# Mus musculus Isopentenyl-diphosphate delta-isomerase 2 (Idi2)

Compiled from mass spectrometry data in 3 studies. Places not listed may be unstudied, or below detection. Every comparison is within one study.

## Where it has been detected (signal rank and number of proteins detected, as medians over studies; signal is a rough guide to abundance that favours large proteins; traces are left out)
- saliva  no. 430 of 2700 (1 study)
- CD8+ T cells  no. 4000 of 6800 (1 study)

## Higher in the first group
- primary CD4+ T cells from mice transduced with a Foxk1 vector vs primary CD4+ T cells from mice transduced with an empty vector | FOXK1 overexpression vs empty vector, both activated with CD3/CD28 for 24 h | 1.5× (n=4)
- primary CD4+ T cells from mice transduced with an empty vector | CD3/CD28 activation for 24 h vs non-stimulated, empty vector | quantified only in Control 24 h (n=4)
- primary CD4+ T cells from mice transduced with an empty vector | CD3/CD28 activation for 48 h vs non-stimulated, empty vector | quantified only in Control 48 h (n=4)